**XP_003122917.2 – pyruvate dehydrogenase protein X component, mitochondrial, Sus scrofa**

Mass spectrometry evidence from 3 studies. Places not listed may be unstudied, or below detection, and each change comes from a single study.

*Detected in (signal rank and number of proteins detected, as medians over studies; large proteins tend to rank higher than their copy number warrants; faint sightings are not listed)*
- heart | no. 380 of 1300 (2 studies, 340 to 420)
- skeletal muscle (upper arm) | no. 690 of 1600 (1 study)
- skeletal muscle (thigh) | no. 760 of 1700 (1 study)
- biceps femoris muscle | no. 570 of 910 (1 study)
- skeletal muscle | no. 820 of 1800 (2 studies, 600 to 1000)

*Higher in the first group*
- differentiated vs proliferating, DMD, in satellite cells isolated from skeletal muscle of 3-day-old pigs and expanded in culture: 1.9x (n=4)

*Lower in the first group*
- DMD exon 52 deletion vs wild type, younger than 1 week, in skeletal muscle of domestic pigs: 1.7x (n=4)